**rip1 (Zinc metalloprotease Rip1) in Mycobacterium tuberculosis**

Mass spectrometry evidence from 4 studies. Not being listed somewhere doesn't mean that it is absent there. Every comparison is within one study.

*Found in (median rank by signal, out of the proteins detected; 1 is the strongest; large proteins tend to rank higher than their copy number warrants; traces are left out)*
  cultured cells: no. 1200 of 2600 (3 studies)

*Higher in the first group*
  streptomycin and telaprevir vs streptomycin alone, in cell pellets of Mycobacterium tuberculosis cultures: 1.8-fold (n=3)

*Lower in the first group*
  acid stress pH 4.5 vs pH 6.5, in cell lysate of Mycobacterium tuberculosis clinical isolate S169 cultures: 1.9-fold (n=3)